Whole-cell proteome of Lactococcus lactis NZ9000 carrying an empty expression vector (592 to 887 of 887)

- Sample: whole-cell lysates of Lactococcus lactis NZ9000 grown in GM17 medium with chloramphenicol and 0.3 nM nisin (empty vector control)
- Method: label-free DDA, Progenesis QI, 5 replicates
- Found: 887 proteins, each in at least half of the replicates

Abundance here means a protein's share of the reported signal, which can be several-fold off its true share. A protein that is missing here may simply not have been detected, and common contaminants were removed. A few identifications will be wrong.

- dnaA (chromosomal replication initiation protein) | 85 ppm
- ADJ60518 (riboflavin biosynthesis protein ribA) | 85 ppm
- recF (recombination protein F) | 85 ppm
- ADJ60167 (putative endoglucanase) | 84 ppm
- ADJ60666 (cell division protein) | 83 ppm
- ADJ59192 (hypothetical protein) | 83 ppm
- ADJ59578 (D-3-phosphoglycerate dehydrogenase) | 83 ppm
- ADJ60020 (cationic transporter) | 82 ppm
- ADJ59423 (thioredoxin H-type) | 81 ppm
- ADJ60769 (3-oxoacyl-(acyl carrier protein) synthase III) | 81 ppm
- ADJ60419 (L-lactate dehydrogenase) | 81 ppm
- polC (DNA polymerase III PolC) | 80 ppm
- ADJ59414 (thiamine biosynthesis protein ThiI) | 79 ppm
- ADJ60685 (choline ABC transporter permease and substrate binding protein) | 79 ppm
- ADJ59616 (putative aminodeoxychorismate lyase) | 79 ppm
- ADJ59218 (ribosomal RNA large subunit methyltransferase N) | 78 ppm
- ADJ59965 (LacI family transcription regulator) | 77 ppm
- ADJ60857 (elongation factor P) | 76 ppm
- ADJ59950 (dihydrodipicolinate reductase) | 75 ppm
- ADJ60155 (hypothetical protein) | 75 ppm
- ADJ60361 (hypothetical protein) | 75 ppm
- ADJ61019 (putative iron-sulfur cofactor synthesis protein) | 74 ppm
- ADJ59464 (hypothetical protein) | 73 ppm
- ADJ59897 (hypothetical protein) | 73 ppm
- ADJ59455 (cellobiose-specific PTS system IIA component) | 72 ppm
- ADJ60673 (arginine transcriptional regulator) | 71 ppm
- ADJ60757 (hypothetical protein) | 71 ppm
- ADJ61242 (ABC-type transporter ATP-binding protein) | 71 ppm
- ADJ61290 (hypothetical protein) | 71 ppm
- recX (recombination regulator RecX) | 71 ppm
- ADJ59673 (type I restriction-modification system, M subunit) | 70 ppm
- ADJ60296 (hypothetical protein) | 69 ppm
- ADJ60413 (penicillin acylase) | 69 ppm
- ADJ59263 (iojap-like protein) | 65 ppm
- ADJ59325 (ribosomal-protein-alanine N-acetyltransferase) | 65 ppm
- pyrC (dihydroorotase) | 64 ppm
- ADJ60532 (cell division protein) | 64 ppm
- ADJ60905 (sensor histidine kinase) | 64 ppm
- truB (tRNA pseudouridine synthase B) | 63 ppm
- ADJ60825 (metal-dependent hydrolase) | 62 ppm
- ADJ60030 (putative NAD(P)H nitroreductase) | 62 ppm
- ADJ60327 (homoserine kinase) | 61 ppm
- ADJ59336 (thiol peroxidase) | 60 ppm
- ADJ60800 (aspartate kinase) | 60 ppm
- murG (undecaprenyldiphospho-muramoylpentapeptide beta-N-acetylglucosaminyltransferase) | 59 ppm
- ADJ60891 (hypothetical protein) | 59 ppm
- ADJ59761 (oligo-1,6-alpha-glucosidase) | 59 ppm
- ADJ61386 (housekeeping protease) | 59 ppm
- ADJ59480 (putative aminotransferase) | 58 ppm
- ADJ59548 (excinuclease ABC subunit B) | 58 ppm
- ADJ60886 (oligoendopeptidase F) | 57 ppm
- ADJ60951 (ATP-dependent transporter) | 57 ppm
- ADJ60885 (putative methyltransferase) | 57 ppm
- cmk (cytidylate kinase) | 56 ppm
- ADJ60877 (phosphate transport substrate binding protein pstE) | 55 ppm
- ADJ61468 (aspartate racemase) | 54 ppm
- ADJ60998 (ABC-type oligopeptide transport system, periplasmic component) | 53 ppm
- ADJ59887 (dihydrodipicolinate synthase) | 53 ppm
- ADJ61282 (Arginine operon repressor) | 52 ppm
- ADJ59261 (putative hydrolase) | 51 ppm
- ADJ60899 (exodeoxyribonuclease V alpha chain) | 51 ppm
- ADJ59995 (ABC transporter ATP binding and permease protein) | 51 ppm
- dnaE (DNA polymerase III DnaE) | 51 ppm
- ADJ59962 (hypothetical protein) | 50 ppm
- ADJ60272 (alpha-acetolactate decarboxylase) | 50 ppm
- ADJ60627 (acetoin reductase) | 50 ppm
- ADJ60994 (aspartate aminotransferase) | 49 ppm
- ADJ60139 (hypothetical protein) | 49 ppm
- ADJ61376 (putative competence protein ComGA) | 48 ppm
- ADJ60108 (hypothetical protein) | 48 ppm
- nrdR (transcriptional regulator NrdR) | 48 ppm
- ADJ61046 (pyrroline-5-carboxylate reductase) | 47 ppm
- ADJ59602 (prohibitin/stomatin like protein) | 46 ppm
- ADJ60338 (dihydrofolate reductase) | 45 ppm
- ADJ59266 (hypothetical protein) | 45 ppm
- ADJ61193 (hypothetical protein) | 45 ppm
- hisH (imidazole glycerol phosphate synthase subunit HisH) | 44 ppm
- ADJ59767 (DNA-binding response regulator) | 44 ppm
- ADJ59955 (putative glycerol dehydrogenase) | 43 ppm
- ADJ61444 (DNA polymerase III subunits gamma and tau) | 43 ppm
- ADJ60856 (hypothetical protein) | 43 ppm
- ADJ59467 (sucrose-specific PTS enzyme IIABC) | 43 ppm
- ADJ60063 (pyrimidine-nucleoside phosphorylase) | 42 ppm
- mnmA (tRNA-specific 2-thiouridylase MnmA) | 42 ppm
- ADJ60144 (hypothetical protein) | 42 ppm
- ADJ61122 (primosome assembly protein PriA) | 42 ppm
- ADJ60330 (FolC protein) | 41 ppm
- ADJ59232 (dTDP-4-dehydrorhamnose 3,5-epimerase) | 41 ppm
- ADJ61035 (aldo/keto reductase family oxidoreductase) | 41 ppm
- ADJ60528 (glutaredoxin-like protein nrdH) | 41 ppm
- holA (DNA polymerase III subunit delta) | 41 ppm
- murQ (N-acetylmuramic acid-6-phosphate etherase) | 39 ppm
- ADJ59875 (glucuronate isomerase) | 39 ppm
- ADJ59785 (putative hydrolase) | 39 ppm
- ADJ60453 (AldC protein) | 39 ppm
- ADJ60066 (cytidine deaminase) | 39 ppm
- ADJ60808 (2-succinyl-5-enolpyruvyl-6-hydroxy-3-cyclohexene-1-carboxylate synthase) | 38 ppm
- ADJ59848 (hypothetical protein) | 38 ppm
- ADJ61205 (hypothetical protein) | 38 ppm
- ADJ60245 (hypothetical protein) | 38 ppm
- pyrE (orotate phosphoribosyltransferase) | 38 ppm
- ADJ61471 (secreted 45 kDa protein precursor) | 38 ppm
- ADJ59811 (hypothetical protein) | 38 ppm
- ADJ60568 (phosphoglycerate mutase family protein) | 37 ppm
- ADJ59945 (lysophospholipase) | 36 ppm
- ADJ61208 (hypothetical protein) | 36 ppm
- ADJ61295 (putative glycerol uptake facilitator protein) | 36 ppm
- ADJ59382 (UDP-N-acetylmuramoylalanyl-D-glutamyl-2,6-diaminopimelate--D-alanyl-D-alanine ligase) | 36 ppm
- ADJ59031 (hypothetical protein) | 35 ppm
- tgt (queuine tRNA-ribosyltransferase) | 35 ppm
- ADJ59241 (glycosyltransferase RgpE) | 35 ppm
- ADJ59370 (ferrichrome ABC transporter substrate binding protein) | 34 ppm
- ADJ61110 (cI-like repressor) | 34 ppm
- ADJ60041 (N-(5'-phosphoribosyl)anthranilate isomerase) | 33 ppm
- ADJ61014 (hypothetical protein) | 32 ppm
- ADJ60150 (hypothetical protein) | 32 ppm
- ADJ61048 (serine/threonine protein kinase) | 32 ppm
- ADJ61203 (hypothetical protein) | 32 ppm
- ADJ61032 (hypothetical protein) | 31 ppm
- ADJ60659 (malolactic fermentation system transcription activator) | 31 ppm
- ADJ61416 (hypothetical protein) | 31 ppm
- ADJ59938 (glucosamine-6-phosphate deaminase) | 31 ppm
- ADJ60925 (F0F1 ATP synthase subunit delta) | 31 ppm
- truA (tRNA pseudouridine synthase A) | 30 ppm
- ADJ61434 (gluconate kinase) | 30 ppm
- ADJ59299 (N-acetylglucosaminidase) | 30 ppm
- mutL (DNA mismatch repair protein) | 30 ppm
- ADJ60719 (NADH dehydrogenase) | 29 ppm
- ADJ60812 (o-succinylbenzoate synthase) | 29 ppm
- ADJ60888 (hypothetical protein) | 29 ppm
- ADJ60835 (multidrug resistance ABC transporter ATP-binding and permease protein) | 29 ppm
- ADJ60584 (hypothetical protein) | 29 ppm
- ADJ59242 (alpha-L-Rha alpha-1,2-L-rhamnosyltransferase RgpF) | 28 ppm
- ADJ59743 (hypothetical protein) | 28 ppm
- ADJ61451 (glutamine synthetase repressor) | 28 ppm
- ADJ60070 (sensor protein kinase kinB) | 28 ppm
- ADJ60541 (TetR family transcriptional regulator) | 28 ppm
- ADJ60982 (hypothetical protein) | 28 ppm
- ADJ60809 (menaquinone biosynthesis related protein) | 27 ppm
- ADJ60575 (putative exoribonuclease R) | 27 ppm
- ADJ60486 (hypothetical protein) | 26 ppm
- ADJ60794 (replicative DNA helicase) | 25 ppm
- ADJ61410 (hypothetical protein) | 25 ppm
- ADJ60542 (putative sporulation transcription regulator whiA) | 25 ppm
- ADJ59949 (DegV family protein) | 25 ppm
- ADJ61018 (universal stress protein E) | 25 ppm
- ADJ61160 (ribosome-associated GTPase) | 25 ppm
- ADJ60305 (hypothetical protein) | 24 ppm
- ADJ59181 (hypothetical protein) | 24 ppm
- ADJ59318 (adenosine deaminase) | 24 ppm
- ADJ59167 (putative transcriptional regulator) | 23 ppm
- ADJ59224 (ferrous iron transport protein B-like protein) | 23 ppm
- ADJ59580 (acylphosphatase) | 23 ppm
- ribH (6,7-dimethyl-8-ribityllumazine synthase) | 22 ppm
- ADJ60752 (Arsenate reductase family protein) | 22 ppm
- ADJ59443 (mevalonate kinase) | 22 ppm
- gmk (guanylate kinase) | 22 ppm
- ADJ59282 (PepDA protein) | 22 ppm
- ADJ60543 (hypothetical protein) | 22 ppm
- ADJ59102 (putative glycerol-3-phosphate acyltransferase PlsX) | 21 ppm
- ADJ60524 (DNA polymerase III, epsilon chain) | 21 ppm
- ADJ60137 (nuclease sbcCD subunit C) | 21 ppm
- ADJ59329 (hypothetical protein) | 20 ppm
- ruvA (Holliday junction DNA helicase RuvA) | 20 ppm
- ADJ60085 (universal stress protein A2) | 20 ppm
- ADJ60477 (phosphate starvation-inducible protein PhoH-like protein) | 20 ppm
- ADJ59860 (hypothetical protein) | 20 ppm
- ADJ59327 (putative DNA-binding/iron metalloprotein/AP endonuclease) | 20 ppm
- ADJ59354 (hypothetical protein) | 19 ppm
- ADJ60730 (putative hydrolase) | 19 ppm
- ADJ60120 (XpaC-like protein) | 19 ppm
- ADJ59187 (putative HTH-type transcriptional regulator) | 19 ppm
- ADJ59207 (hypothetical protein) | 19 ppm
- ADJ60806 (putative acetyltransferase) | 18 ppm
- ADJ59815 (hypothetical protein) | 18 ppm
- ligA (NAD-dependent DNA ligase LigA) | 18 ppm
- ADJ60382 (hypothetical protein) | 18 ppm
- ADJ59164 (argininosuccinate synthase) | 18 ppm
- ADJ60947 (hypothetical protein) | 18 ppm
- xerD (site-specific tyrosine recombinase XerD-like protein) | 18 ppm
- ADJ59235 (dTDP-4-dehydrorhamnose reductase) | 18 ppm
- ADJ61028 (Ycf50-like protein) | 18 ppm
- ADJ60753 (hypothetical protein) | 18 ppm
- ADJ59444 (diphosphomevalonate decarboxylase) | 17 ppm
- ADJ61469 (hypothetical protein) | 17 ppm
- ADJ59036 (hypothetical protein) | 17 ppm
- ADJ61388 (hypothetical protein) | 17 ppm
- ADJ60848 (amylopullulanase) | 17 ppm
- ADJ60803 (L-asparaginase) | 17 ppm
- ADJ60235 (hypothetical protein) | 16 ppm
- prfA (peptide chain release factor 1) | 16 ppm
- ADJ60797 (putative beta-phosphoglucomutase) | 16 ppm
- ADJ60130 (putative fibronectin-binding protein-like protein A) | 15 ppm
- ADJ60454 (putative UDP-N-acetylmuramyl tripeptide synthetase) | 15 ppm
- ADJ60122 (N-acetylglucosamine-6-phosphate deacetylase) | 15 ppm
- gltD (glutamate synthase subunit beta) | 15 ppm
- ADJ60377 (conjugal transfer protein TraD) | 15 ppm
- ADJ60334 (FolB protein) | 15 ppm
- ADJ60570 (hypothetical protein) | 15 ppm
- ADJ61449 (hypothetical protein) | 15 ppm
- ADJ60873 (phosphate transporter ATP-binding protein) | 14 ppm
- ADJ60775 (hypothetical protein) | 14 ppm
- ADJ60929 (tributyrin esterase) | 14 ppm
- recU (Holliday junction-specific endonuclease) | 14 ppm
- ADJ61278 (arginine/ornithine antiporter) | 14 ppm
- ADJ60596 (putative glycosyl hydrolase) | 13 ppm
- ADJ61228 (hypothetical protein) | 13 ppm
- ADJ59217 (hypothetical protein) | 13 ppm
- ADJ61123 (DNA-directed RNA polymerase subunit omega) | 13 ppm
- ADJ60437 (hypothetical protein) | 13 ppm
- ADJ60792 (putative kinase) | 13 ppm
- ADJ60489 (putative endonuclease III (DNA repair)) | 13 ppm
- ADJ59099 (osmotically inducible protein C) | 13 ppm
- ADJ60420 (bifunctional riboflavin kinase/FMN adenylyltransferase) | 13 ppm
- ADJ60711 (galactose-1-phosphate uridylyltransferase) | 12 ppm
- hisG (ATP phosphoribosyltransferase catalytic subunit) | 12 ppm
- hrcA (heat-inducible transcription repressor) | 12 ppm
- ADJ59720 (putative transposase) | 12 ppm
- ADJ61320 (glycosyl transferase) | 12 ppm
- ADJ59037 (beta-lactamase) | 11 ppm
- ADJ60628 (2,3-butanediol dehydrogenase) | 11 ppm
- groES (co-chaperonin GroES) | 11 ppm
- ruvB (Holliday junction DNA helicase RuvB) | 11 ppm
- ADJ59202 (amidase) | 11 ppm
- ADJ59609 (hypothetical protein) | 11 ppm
- scpB (segregation and condensation protein B) | 11 ppm
- ADJ59112 (putative short-chain type dehydrogenase) | 11 ppm
- ADJ59437 (hypothetical protein) | 9.6 ppm
- ADJ59948 (hypothetical protein) | 9.4 ppm, found in 4 of 5
- ADJ59812 (phage protein) | 9.3 ppm
- ADJ60520 (riboflavin biosynthesis protein RibD) | 9.2 ppm
- ADJ61120 (putative Nudix hydrolase) | 9.2 ppm
- ADJ61260 (hypothetical protein) | 8.8 ppm
- ADJ61131 (acetyl-CoA carboxylase ligase / biotin operon repressor bifunctional protein) | 8.8 ppm
- ADJ59491 (hypothetical protein) | 8.8 ppm
- ADJ60171 (hypothetical protein) | 8.7 ppm
- ADJ60574 (putative amidase) | 8.1 ppm
- ADJ61234 (hypothetical protein) | 8 ppm
- ADJ60351 (hypothetical protein) | 7.5 ppm
- ADJ60071 (two-component system regulator llrB) | 7.5 ppm
- ADJ60385 (hypothetical protein) | 7.1 ppm
- ADJ60680 (copper-potassium transporting ATPase B) | 7 ppm
- ADJ60949 (hypothetical protein) | 7 ppm
- ADJ60893 (iron-sulfur cluster binding protein) | 6.5 ppm
- ADJ60112 (orotidine 5'-phosphate decarboxylase) | 6.4 ppm
- ADJ61275 (transaminase) | 6.4 ppm
- ADJ60202 (ABC transporter ABC binding and permease protein) | 6.3 ppm
- ADJ61119 (hypothetical protein) | 6.2 ppm
- ADJ61384 (hypothetical protein) | 5.8 ppm
- dnaG (DNA primase) | 5.6 ppm
- gidB (16S rRNA methyltransferase GidB) | 5.5 ppm
- ADJ61211 (hypothetical protein) | 5.3 ppm
- ADJ60717 (L-serine dehydratase alpha subunit) | 5.1 ppm
- ADJ60559 (lactose transport regulator) | 5.1 ppm
- ADJ59824 (hypothetical protein) | 4.9 ppm
- ADJ60537 (hypothetical protein) | 4.8 ppm
- ADJ61475 (ribose-5-phosphate isomerase A) | 4.4 ppm
- argD (acetylornithine aminotransferase) | 4.4 ppm
- ADJ60955 (putative MecA-like protein) | 4.4 ppm
- ADJ61466 (hypothetical protein) | 4.2 ppm
- ADJ59595 (hypothetical protein) | 4.2 ppm
- ADJ60726 (putative regulator) | 3.9 ppm
- ADJ60679 (bifunctional 5,10-methylene-tetrahydrofolate dehydrogenase/ 5,10-methylene-tetrahydrofolate cyclohydrolase) | 3.9 ppm, found in 4 of 5
- ADJ60052 (transcriptional repressor BusR) | 3.9 ppm
- ADJ60892 (putative Fe-S oxidoreductase) | 3.8 ppm
- ADJ60222 (phospho-2-dehydro-3-deoxyheptonate aldolase) | 3.7 ppm
- ADJ60211 (hydroxyethylthiazole kinase) | 3.6 ppm
- ADJ61199 (galactose-1-phosphate uridylyltransferase) | 3.6 ppm
- ADJ60353 (hypothetical protein) | 3.4 ppm, found in 4 of 5
- ADJ61380 (putative zinc metalloprotease) | 3.4 ppm
- rbgA (ribosomal biogenesis GTPase) | 3.3 ppm
- ADJ59581 (rRNA methyltransferase) | 3.2 ppm
- ADJ60594 (glycerol-3-phosphate cytidylyltransferase) | 3.2 ppm
- ADJ59418 (hypothetical protein) | 3.2 ppm
- ADJ61489 (hypothetical protein) | 3.2 ppm
- ADJ61431 (hypothetical protein) | 3.1 ppm
- ADJ59477 (phosphomethylpyrimidine kinase) | 3.1 ppm
- ADJ60901 (prephenate dehydratase) | 2.9 ppm
- ADJ60129 (rRNA (guanine-N1-)-methyltransferase) | 2.9 ppm
- ADJ60841 (cytochrome D ABC transporter ATP binding and permease protein) | 2.8 ppm
- ADJ60755 (putative rhodanese-related sulfurtransferase) | 2.7 ppm
- ADJ60487 (hypothetical protein) | 2.7 ppm
- ADJ59479 (hypothetical protein) | 2.5 ppm
- ADJ59449 (Acyl carrier protein phosphodiesterase) | 2.5 ppm
- rnhB (ribonuclease HII) | 2.5 ppm, found in 4 of 5
- ADJ59379 (penicillin-binding protein 2B) | 2.4 ppm
- mraW (S-adenosyl-methyltransferase MraW) | 2.1 ppm
- ADJ61204 (putative nicotinamide-nucleotide adenylyltransferase) | 2.1 ppm
- ADJ60788 (primosomal protein DnaI) | 2 ppm
- ADJ59531 (fructose-1 6-bisphosphatase) | 1.8 ppm
- ADJ60844 (cytochrome bd-I ubiquinol oxidase subunit I) | 1.5 ppm
- ADJ59808 (putative integrase) | 1.4 ppm
- ADJ59866 (hypothetical protein) | 1.1 ppm
- ADJ61277 (carbamate kinase) | 0.84 ppm
- ADJ59597 (putative potassium transport system protein kupB) | 0.55 ppm
- ADJ60904 (prephenate dehydrogenase) | 0.52 ppm